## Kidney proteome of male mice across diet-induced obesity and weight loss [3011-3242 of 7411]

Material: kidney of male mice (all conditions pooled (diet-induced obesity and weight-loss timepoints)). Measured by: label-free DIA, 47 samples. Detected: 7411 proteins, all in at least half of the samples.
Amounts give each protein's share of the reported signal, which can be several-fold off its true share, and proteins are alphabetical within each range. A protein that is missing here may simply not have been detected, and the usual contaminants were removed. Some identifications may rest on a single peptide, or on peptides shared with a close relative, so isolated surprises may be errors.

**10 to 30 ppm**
Abcf2
Abcf3
Acsl5
Adss1
Afg1l
Agt
Agtrap
Aifm2
Akap1
Aldh1a1
Aldoc
Ank1
Arhgap24
Arpin
Arrb1
Atxn2
Bag6
Bax
Bles03
Bltp2
Cadm4
Cav2
Ccar1
Ccdc54
Cd81
Cd82
Cdk5rap3
Ces2e
Chuk
Ciao1
Cir1
Ckap4
Clcc1
Cndp1
Cog1
Commd3
Comtd1
Cpped1
Creld2
Cryzl1
Ctdsp1
Ctnna2
Ctsl
Cygb
Cyp2d11
Dbn1
Dcakd
Dctn4
Ddrgk1
Ddx19a
Deptor
Dhrs7
Dmac1
Dnajb12
Dnajc5
Dnph1
Dock1
Dtd1
Dtymk
Egf
Elmo3
Emb
Endod1
Enpp5
Erbin
Esyt2
Exoc8
Fadd
Fdx2
Fscn1
Fut8
Galnt1
Galt
Gchfr
Gm11992
Gmpr2
Golga2
Gprc5c
Grb14
Hars2
Heatr5b
Hexa
Hgsnat
Hint3
Hnf4a
Hook3
Hrg
Ighg1
Itih2
Itih5
Itpr2
Kank2
Kdsr
Kti12
Lamtor4
Lamtor5
Lancl1
Larp1
Lgals3bp
Lrrc57
Me2
Meltf
Met
Mfsd10
Micu3
Mob4
Mrpl20
Mrpl27
Mrpl40
Mrps12
Mrps18a
Mrps26
Mrps31
Mrps7
Mtmr9
Mtnd1
Myo1b
Myo1e
Myo9b
Naa25
Nasp
Ncoa5
Nek7
Nfia
Nif3l1
Nop10
Nudcd2
Nudt14
Nudt3
Nup155
Nup210
Nup98
Oard1
Ogfod3
Pank3
Papln
Pcna
Pex19
Phgdh
Pigs
Pld3
Plg
Plscr1
Poglut1
Ppih
Ppil1
Ppp1r1a
Ppp3r1
Ppp6r3
Prkab1
Prpf3
Psmb8
Psph
Ptdss1
Ptpn11
Ptpn23
Ptprg
Pym1
Qrsl1
Rabgap1l
Rae1
Rbbp4
Rbm25
Rbms1
Rnps1
Sae1
Sar1a
Scamp2
Sec62
Serac1
Serpina1e
Sh3glb1
Slc13a2
Slc15a2
Slc22a21
Slc22a7
Slc25a46
Slc35d1
Slc6a8
Smarca2
Smarcc2
Smarce1
Smim24
Snap47
Snapin
Snrnp40
Snx18
Snx8
Srp19
Srr
Srrm1
Srrm2
Srsf9
Stmn1
Strn3
Sumo1
Sumo2
Supt4h1a/Supt4h1b
Syap1
Tars2
Tbc1d1
TCAIM
Tfrc
Tgfb1i1
Thtpa
Tmem120a
Tmem223
Tmem70
Tomm34
Top2a
Tpk1
Tpp2
Tra2a
Trappc10
Trim9
Trnt1
Trps1
Tsnax
Tvp23b
Uba3
Ube2z
Ubl4a
Unc119b
Unc45a
Uqcc1
Uqcc3
Usp47
Usp7
Vamp5
Vps16
Wwp1
Xrcc5